# Macaca mulatta IGFBP5 – Insulin-like growth factor-binding protein 5 [F6YKJ0]

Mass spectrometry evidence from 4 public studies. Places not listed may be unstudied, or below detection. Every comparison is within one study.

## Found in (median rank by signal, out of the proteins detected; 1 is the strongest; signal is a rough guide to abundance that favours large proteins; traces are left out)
seminal plasma; no. 310 of 1600 (1 study)
cerebrospinal fluid; no. 260 of 750 (1 study)
carotid artery; no. 1100 of 4500 (1 study)
aortic arch; no. 1200 of 4800 (1 study)
femoral artery; no. 1600 of 3500 (1 study)
femoral vein; no. 1600 of 3300 (1 study)
facial skin; no. 1600 of 3400 (1 study)
pituitary gland; no. 2400 of 7200 (1 study)
ovary; no. 2200 of 4400 (1 study)
fallopian tube; no. 2900 of 6400 (1 study)
uterus; no. 2600 of 4800 (1 study)
cecum; no. 3700 of 6500 (1 study)
skin of back; no. 3400 of 5300 (1 study)
kidney; no. 4000 of 5900 (1 study)
lung; no. 4200 of 6200 (1 study)

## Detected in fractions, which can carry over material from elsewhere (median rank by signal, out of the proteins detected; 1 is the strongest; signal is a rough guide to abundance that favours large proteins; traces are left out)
amniotic fluid, depleted of abundant proteins; no. 200 of 1300 (1 study)

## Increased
elderly (23-27 years) vs juvenile (3 years) [aortic arch of female rhesus macaques]: 4.5-fold (n=4)
elderly (23-27 years) vs young adult (7-8 years) [aortic arch of female rhesus macaques]: 2.5-fold (n=4)